Newly synthesized secreted proteins from human microsatellite-unstable colorectal cancer organoids (1 to 205 of 3690)

Patient-derived organoids from microsatellite-unstable (MSI) colorectal tumours were grown in standard organoid medium. For 24 hours, β-ethynylserine, a threonine analogue, was added so that newly made proteins carried a clickable tag. The culture medium was then collected so that tagged proteins released by the cells could be identified. This page shows the unstimulated organoids, without added interferon-gamma.

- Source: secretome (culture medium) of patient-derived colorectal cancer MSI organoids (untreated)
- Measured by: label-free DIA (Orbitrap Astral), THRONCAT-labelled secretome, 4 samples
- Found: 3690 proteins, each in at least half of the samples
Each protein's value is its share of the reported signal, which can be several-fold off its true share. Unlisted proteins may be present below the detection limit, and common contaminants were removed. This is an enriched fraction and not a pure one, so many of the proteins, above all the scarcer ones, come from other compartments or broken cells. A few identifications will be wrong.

Gene name,Accession,Protein name,Abundance (ppm),Usual location
CST3,P01034,Cystatin-C,200000,secreted
TIMP1,P01033,Metalloproteinase inhibitor 1,150000,secreted
IGFBP2,P18065,Insulin-like growth factor-binding protein 2,42000,secreted
KLK10,O43240,Kallikrein-10,32000,secreted
LCN2,P80188,Neutrophil gelatinase-associated lipocalin,30000,secreted and cytoplasmic granule lumen
GDF15,Q99988,Growth/differentiation factor 15,28000,secreted
CLSTN1,O94985,Calsyntenin-1,23000,postsynaptic cell membrane and endoplasmic reticulum
B2M,P61769,Beta-2-microglobulin,23000,secreted and cell surface
LYZ,P61626,Lysozyme C,22000,secreted
REG4,Q9BYZ8,Regenerating islet-derived protein 4,15000,secreted
PCSK9,Q8NBP7,Proprotein convertase subtilisin/kexin type 9,15000,cytoplasm and secreted
KLK6,Q92876,Kallikrein-6,15000,secreted and nucleus
IGFBP4,P22692,Insulin-like growth factor-binding protein 4,13000,secreted
SPINK4,O60575,Serine protease inhibitor Kazal-type 4,13000,secreted
QSOX1,O00391,Sulfhydryl oxidase 1,9000,Golgi and secreted
TFF1,P04155,Trefoil factor 1,8700,secreted
CDH1,P12830,Cadherin-1,7300,cell junction and adherens junction
H4C1,P62805,Histone H4,7000,nucleus and chromosome
APP,P05067,Amyloid-beta precursor protein,6000,cell membrane and membrane
H2BC14/H2BC11/H2BC18/…,Q99879,Histone H2B type 1-M,5100,nucleus and chromosome
PPIB,P23284,Peptidyl-prolyl cis-trans isomerase B,5000,virion and endoplasmic reticulum
ADAM10,O14672,Disintegrin and metalloproteinase domain-containing protein 10,4200,cell membrane and Golgi
F11R,Q9Y624,Junctional adhesion molecule A,4200,cell junction and tight junction
DAG1,Q14118,Dystroglycan 1,4100,secreted and extracellular space
RNASE1,P07998,Ribonuclease pancreatic,3800,secreted
S100A9,P06702,Protein S100-A9,3800,secreted and cytoplasm
TNFRSF12A,Q9NP84,Tumor necrosis factor receptor superfamily member 12A,3700,membrane
CANT1,Q8WVQ1,Soluble calcium-activated nucleotidase 1,3600,endoplasmic reticulum and Golgi
GSN,P06396,Gelsolin,3500,cytoplasm and cytoskeleton
GAPDH,P04406,Glyceraldehyde-3-phosphate dehydrogenase,3400,cytoplasm and cytosol
LMAN2,Q12907,Vesicular integral-membrane protein VIP36,3300,endoplasmic reticulum and Golgi
DSP,P15924,Desmoplakin,2800,cell junction and desmosome
JUP,P14923,Junction plakoglobin,2600,cell junction and adherens junction
NUCB1,Q02818,Nucleobindin-1,2600,Golgi and cytoplasm
TGFBI,Q15582,Transforming growth factor-beta-induced protein ig-h3,2600,secreted and extracellular space
NPC2,P61916,NPC intracellular cholesterol transporter 2,2500,secreted and endoplasmic reticulum
ATP6AP1,Q15904,V-type proton ATPase subunit S1,2400,endoplasmic reticulum and cytoplasmic vesicle
GGH,Q92820,Gamma-glutamyl hydrolase,2400,secreted and extracellular space
MMP1,P03956,Interstitial collagenase,2300,secreted and extracellular space
SPINT1,O43278,Kunitz-type protease inhibitor 1,2300,secreted and cytoplasm
CDC42BPB,Q9Y5S2,Serine/threonine-protein kinase MRCK beta,2200,cytoplasm and cell membrane
PLOD3,O60568,Multifunctional procollagen lysine hydroxylase and glycosyltransferase LH3,2200,rough endoplasmic reticulum and endoplasmic reticulum
ECM1,Q16610,Extracellular matrix protein 1,2200,secreted and extracellular space
CXCL1,P09341,Growth-regulated alpha protein,2200,secreted
ENO1,P06733,Alpha-enolase,2100,cytoplasm and cell membrane
MIF,P14174,Macrophage migration inhibitory factor,2100,secreted and cytoplasm
CTSH,P09668,Pro-cathepsin H,2100,lysosome
DSG2,Q14126,Desmoglein-2,2100,cell membrane and cell junction
HLA-C,P10321,"HLA class I histocompatibility antigen, C alpha chain",2100,cell membrane and endoplasmic reticulum
IGFBP3,P17936,Insulin-like growth factor-binding protein 3,2000,secreted and nucleus
PPIA,P62937,Peptidyl-prolyl cis-trans isomerase A,2000,cytoplasm and secreted
PLOD1,Q02809,"Procollagen-lysine,2-oxoglutarate 5-dioxygenase 1",2000,rough endoplasmic reticulum membrane
LFNG,Q8NES3,"Beta-1,3-N-acetylglucosaminyltransferase lunatic fringe",1800,Golgi
TFF3,Q07654,Trefoil factor 3,1800,secreted and extracellular space
SMOC2,Q9H3U7,SPARC-related modular calcium-binding protein 2,1700,secreted and extracellular space
HLA-A,P04439,"HLA class I histocompatibility antigen, A alpha chain",1700,cell membrane and endoplasmic reticulum
RNASET2,O00584,Ribonuclease T2,1600,secreted and lysosome
CTSB,P07858,Cathepsin B,1600,lysosome and melanosome
CTSD,P07339,Cathepsin D,1600,lysosome and melanosome
TRAP1,Q12931,"Heat shock protein 75 kDa, mitochondrial",1600,mitochondrion
GM2A,P17900,Ganglioside GM2 activator,1600,lysosome
DSC2,Q02487,Desmocollin-2,1600,cell membrane and cell junction
PLA2G2A,P14555,"Phospholipase A2, membrane associated",1500,secreted and cell membrane
TXN,P10599,Thioredoxin,1500,nucleus and cytoplasm
ENO3,P13929,Beta-enolase,1500,cytoplasm
EEF1A2/EEF1A1P5/EEF1A1,Q05639,Elongation factor 1-alpha 2,1500,endoplasmic reticulum
AZGP1,P25311,Zinc-alpha-2-glycoprotein,1500,secreted
PRSS23,O95084,Serine protease 23,1500,secreted
S100A8,P05109,Protein S100-A8,1400,secreted and cytoplasm
MINPP1,Q9UNW1,Multiple inositol polyphosphate phosphatase 1,1400,endoplasmic reticulum and secreted
TIMP2,P16035,Metalloproteinase inhibitor 2,1400,secreted
CCL24,O00175,C-C motif chemokine 24,1400,secreted
CTSC,P53634,Dipeptidyl peptidase 1,1400,lysosome
PRSS22,Q9GZN4,Brain-specific serine protease 4,1400,secreted
PKM,P14618,Pyruvate kinase PKM,1400,cytoplasm and nucleus
RNASE4,P34096,Ribonuclease 4,1400,secreted
PIGR,P01833,Polymeric immunoglobulin receptor,1300,cell membrane and secreted
UBB/UBC/RPS27A,P0CG47,Polyubiquitin-B,1300,cytoplasm and nucleus
APLP2,Q06481,Amyloid beta precursor like protein 2,1300,cell membrane and nucleus
QPCT,Q16769,Glutaminyl-peptide cyclotransferase,1300,secreted
CTSL,P07711,Procathepsin L,1300,lysosome and apical cell membrane
PSAP,P07602,Prosaposin,1200,lysosome and secreted
TWSG1,Q9GZX9,Twisted gastrulation protein homolog 1,1200,secreted
SLPI,P03973,Antileukoproteinase,1200,secreted
ACTG1/ACTB,P63261,"Actin, cytoplasmic 2",1200,cytoplasm and cytoskeleton
H3-7/H3C1/H3-4/…,Q5TEC6,Histone H3-7,1200,nucleus and chromosome
CALU,O43852,Calumenin,1200,endoplasmic reticulum and Golgi
ATP6AP2,O75787,Renin receptor,1100,endoplasmic reticulum and lysosome
SDCBP,O00560,Syntenin-1,1100,cell junction and focal adhesion
KLK11,Q9UBX7,Kallikrein-11,1100,secreted and Golgi
MET,P08581,Hepatocyte growth factor receptor,1100,membrane and secreted
PRNP,P04156,Major prion protein,1100,cell membrane and Golgi
PAM,P19021,Peptidyl-glycine alpha-amidating monooxygenase,1100,cytoplasmic vesicle and secretory vesicle membrane
HLA-B,P01889,"HLA class I histocompatibility antigen, B alpha chain",1100,cell membrane and endoplasmic reticulum
LSR,Q86X29,Lipolysis-stimulated lipoprotein receptor,1100,cell membrane and cell junction
CDH3,P22223,Cadherin-3,1100,cell membrane
H1-2/H1-4/H1-3,P16403,Histone H1.2,1100,nucleus and chromosome
LAMB1,P07942,Laminin subunit beta-1,1100,secreted and extracellular space
NID1,P14543,Nidogen-1,1000,secreted and extracellular space
ANXA2/ANXA2P2,P07355,Annexin A2,1000,secreted and extracellular space
FMOD,Q06828,Fibromodulin,1000,secreted and extracellular space
EPCAM,P16422,Epithelial cell adhesion molecule,1000,lateral cell membrane and cell junction
BLMH,Q13867,Bleomycin hydrolase,1000,cytoplasm and cytoplasmic granule
FABP5,Q01469,Fatty acid-binding protein 5,970,cytoplasm and nucleus
HSPA8,P11142,Heat shock cognate 71 kDa protein,960,cytoplasm and melanosome
SEMA4B,Q9NPR2,Semaphorin-4B,940,membrane
KLK1,P06870,Kallikrein-1,910,
PFN1,P07737,Profilin-1,910,cytoplasm and cytoskeleton
HTRA1,Q92743,Serine protease HTRA1,900,cell membrane and secreted
SMOC1,Q9H4F8,SPARC-related modular calcium-binding protein 1,890,secreted and extracellular space
GAS6,Q14393,Growth arrest-specific protein 6,880,secreted
PKP1,Q13835,Plakophilin-1,880,cell junction and desmosome
PRDX2,P32119,Peroxiredoxin-2,870,cytoplasm
SEMA3B,Q13214,Semaphorin-3B,870,secreted and endoplasmic reticulum
OAF,Q86UD1,Out at first protein homolog,850,
AGRN,O00468,Agrin,850,secreted and extracellular space
RARRES1,P49788,Retinoic acid receptor responder protein 1,850,membrane and secreted
PVR,P15151,Poliovirus receptor,840,cell membrane and secreted
APOD,P05090,Apolipoprotein D,840,secreted
AGR2,O95994,Anterior gradient protein 2 homolog,820,secreted and endoplasmic reticulum
CLU,P10909,Clusterin,820,secreted and cytoplasm
LMNA,P02545,Prelamin-A/C,810,nucleus and nucleoplasm
GBA1,P04062,Lysosomal acid glucosylceramidase,810,lysosome
CDH17,Q12864,Cadherin-17,800,cell membrane
PGK1,P00558,Phosphoglycerate kinase 1,800,cytoplasm and cytosol
SERPINE2,P07093,Glia-derived nexin,800,secreted and extracellular space
ST14,Q9Y5Y6,Suppressor of tumorigenicity 14 protein,800,membrane
LDHB,P07195,L-lactate dehydrogenase B chain,790,cytoplasm and mitochondrion
ALDOA,P04075,Fructose-bisphosphate aldolase A,790,cytoplasm and myofibril
CEMIP,Q8WUJ3,Cell migration-inducing and hyaluronan-binding protein,790,nucleus and cytoplasm
CXCL3,P19876,C-X-C motif chemokine 3,790,secreted
ULBP2/RAET1L,Q9BZM5,UL16-binding protein 2,790,cell membrane and endoplasmic reticulum
HSPB1,P04792,Heat shock protein beta-1,780,cytoplasm and nucleus
TUBA1C/TUBA1A,Q9BQE3,Tubulin alpha-1C chain,770,cytoplasm and cytoskeleton
TPI1,P60174,Triosephosphate isomerase,770,cytoplasm
LGALS3BP,Q08380,Galectin-3-binding protein,760,secreted and extracellular space
HSP90AA1,P07900,Heat shock protein HSP 90-alpha,750,nucleus and cytoplasm
HEXB,P07686,Beta-hexosaminidase subunit beta,750,lysosome and cytoplasmic vesicle
LOXL1,Q08397,Lysyl oxidase homolog 1,750,secreted and extracellular space
KRT8,P05787,"Keratin, type II cytoskeletal 8",740,cytoplasm and nucleus
LAMA1,P25391,Laminin subunit alpha-1,740,secreted and extracellular space
LGMN,Q99538,Legumain,740,lysosome
ARG1,P05089,Arginase-1,730,cytoplasm and cytoplasmic granule
HSPA5,P11021,Endoplasmic reticulum chaperone BiP,720,endoplasmic reticulum and melanosome
NCR3LG1,Q68D85,Natural cytotoxicity triggering receptor 3 ligand 1,710,cell membrane
LAMC1,P11047,Laminin subunit gamma-1,700,secreted and extracellular space
PPIC,P45877,Peptidyl-prolyl cis-trans isomerase C,700,cytoplasm
AREG,P15514,Amphiregulin,700,membrane
SOD1,P00441,Superoxide dismutase [Cu-Zn],700,cytoplasm and nucleus
PRDX1,Q06830,Peroxiredoxin-1,690,cytoplasm and melanosome
FAT1,Q14517,Protocadherin Fat 1,690,cell membrane and nucleus
PLAUR,Q03405,Urokinase plasminogen activator surface receptor,690,cell membrane and cell projection
PODXL,O00592,Podocalyxin,690,apical cell membrane and cell projection
EEF1A1P5/EEF1A1,Q5VTE0,Putative elongation factor 1-alpha-like 3,680,cytoplasm
FAM3C,Q92520,Protein FAM3C,680,secreted and cytoplasmic vesicle
P4HB,P07237,Protein disulfide-isomerase,670,endoplasmic reticulum and melanosome
LRG1,P02750,Leucine-rich alpha-2-glycoprotein,670,secreted
HNRNPA2B1,P22626,Heterogeneous nuclear ribonucleoproteins A2/B1,670,nucleus and nucleoplasm
FGFBP1,Q14512,Fibroblast growth factor-binding protein 1,660,secreted and extracellular space
NEO1,Q92859,Neogenin,650,cell membrane
PCMT1,P22061,Protein-L-isoaspartate(D-aspartate) O-methyltransferase,650,cytoplasm and cytosol
YWHAZ,P63104,14-3-3 protein zeta/delta,650,cytoplasm and melanosome
ADAM17,P78536,Disintegrin and metalloproteinase domain-containing protein 17,640,cell membrane
MICA,Q29983,MHC class I polypeptide-related sequence A,630,cell membrane and cytoplasm
ABCB6,Q9NP58,ATP-binding cassette sub-family B member 6,610,cell membrane and mitochondrion
SIL1,Q9H173,Nucleotide exchange factor SIL1,610,endoplasmic reticulum
HSPA1A/HSPA1B,P0DMV8,Heat shock 70 kDa protein 1A,610,cytoplasm and nucleus
NECTIN2,Q92692,Nectin-2,600,cell membrane
CFI,P05156,Complement factor I,590,secreted and extracellular space
PLAU,P00749,Urokinase-type plasminogen activator,590,secreted
DDR1,Q08345,Epithelial discoidin domain-containing receptor 1,590,cell membrane and secreted
FUCA2,Q9BTY2,Plasma alpha-L-fucosidase,580,secreted
SOD3,P08294,Extracellular superoxide dismutase [Cu-Zn],580,secreted and extracellular space
PDIA3,P30101,Protein disulfide-isomerase A3,580,endoplasmic reticulum and melanosome
SDF4,Q9BRK5,45 kDa calcium-binding protein,560,Golgi and cytoplasm
CTSZ,Q9UBR2,Cathepsin Z,560,lysosome
NOG,Q13253,Noggin,550,secreted
C1GALT1C1,Q96EU7,C1GALT1-specific chaperone 1,550,membrane
EPHA2,P29317,Ephrin type-A receptor 2,550,cell membrane and cell projection
NBL1,P41271,Neuroblastoma suppressor of tumorigenicity 1,540,secreted
LDHA,P00338,L-lactate dehydrogenase A chain,540,cytoplasm
CFL1,P23528,Cofilin-1,530,nucleus and cytoplasm
SPINT2,O43291,Kunitz-type protease inhibitor 2,530,cell membrane and cytoplasm
LDLR,P01130,Low-density lipoprotein receptor,530,cell membrane and membrane
ADAM15,Q13444,Disintegrin and metalloproteinase domain-containing protein 15,520,endomembrane system and cell junction
PCDH1,Q08174,Protocadherin-1,520,cell junction and cell membrane
CCL15,Q16663,C-C motif chemokine 15,520,secreted
ANG,P03950,Angiogenin,510,secreted and nucleus
EEF2,P13639,Elongation factor 2,510,cytoplasm and nucleus
LGALS7,P47929,Galectin-7,500,cytoplasm and nucleus
LGALS4,P56470,Galectin-4,500,
TFF2,Q03403,Trefoil factor 2,500,secreted
TGFA,P01135,Protransforming growth factor alpha,480,secreted and extracellular space
PTK7,Q13308,Inactive tyrosine-protein kinase 7,470,membrane and cell junction
GSTP1,P09211,Glutathione S-transferase P,470,cytoplasm and mitochondrion
HNRNPD,Q14103,Heterogeneous nuclear ribonucleoprotein D0,470,nucleus and cytoplasm
PGAM1/PGAM2,P18669,Phosphoglycerate mutase 1,450,
JAG1,P78504,Protein jagged-1,450,membrane and cell membrane
EFNA1,P20827,Ephrin-A1,450,cell membrane and secreted
GSDMA,Q96QA5,Gasdermin-A,450,cytoplasm and perinuclear region
HSP90AB1,P08238,Heat shock protein HSP 90-beta,440,cytoplasm and melanosome
A2ML1,A8K2U0,Alpha-2-macroglobulin-like protein 1,440,secreted
EFNB1,P98172,Ephrin-B1,440,cell membrane and membrane raft
PRDX6,P30041,Peroxiredoxin-6,430,cytoplasm and lysosome
HSPA1L/HSPA1A/HSPA1B,P34931,Heat shock 70 kDa protein 1-like,420,

Among the most abundant proteins are classic secreted factors: cystatin C, TIMP1, IGFBP2, GDF15 and lipocalin-2. Intestinal epithelial products such as REG4, SPINK4, TFF1 and lysozyme rank highly, which fits the tumours' colonic origin. Histones and GAPDH are also present, which probably reflects some protein release from dying cells rather than true secretion. Values are each protein's share of total measured intensity, not absolute amounts.